Transcriptional regulatory protein PHO23 (PHO23), Saccharomyces cerevisiae [P50947]

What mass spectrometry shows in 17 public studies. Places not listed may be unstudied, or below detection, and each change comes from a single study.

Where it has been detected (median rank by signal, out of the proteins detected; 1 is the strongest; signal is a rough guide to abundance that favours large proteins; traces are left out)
cultured cells — #1600 of 3700 (13 studies, middle half 1300 to 2300)

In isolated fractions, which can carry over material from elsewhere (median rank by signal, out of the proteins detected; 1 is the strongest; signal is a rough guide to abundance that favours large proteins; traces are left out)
cultured cells, nucleus — #710 of 3400 (1 study)
cultured cells, chromatin — #1000 of 4600 (1 study)

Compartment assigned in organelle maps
nucleus — yeast cells

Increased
nitrogen limitation (C/N 30) vs carbon limitation [Saccharomyces cerevisiae chemostat cultures at dilution rate 0.2 per hour]: 1.4x (n=2)
oleate vs glucose as carbon source [whole cells of Saccharomyces cerevisiae strain BY4741]: 2x (n=4)

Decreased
Zeocin vs untreated, in wild-type cells [chromatin fraction of alpha-factor G1-arrested Saccharomyces cerevisiae cells]: 1.3x (n=3)

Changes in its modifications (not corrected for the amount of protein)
S252 phosphorylation (P50947): nitrogen starvation vs exponential growth, wild type [Saccharomyces cerevisiae wild-type cells grown in synthetic dextrose complete medium]: 2.4x higher (n=6)
S260 phosphorylation (P50947): nitrogen starvation vs exponential growth, wild type [Saccharomyces cerevisiae wild-type cells grown in synthetic dextrose complete medium]: 2.1x higher (n=6)
S264 phosphorylation (P50947): nitrogen starvation vs exponential growth, wild type [Saccharomyces cerevisiae wild-type cells grown in synthetic dextrose complete medium]: 2.2x lower (n=6)
S267 phosphorylation (P50947): nitrogen starvation vs exponential growth, wild type [Saccharomyces cerevisiae wild-type cells grown in synthetic dextrose complete medium]: 2.6x lower (n=6)
T251 phosphorylation (P50947): nitrogen starvation vs exponential growth, wild type [Saccharomyces cerevisiae wild-type cells grown in synthetic dextrose complete medium]: 2.3x higher (n=6)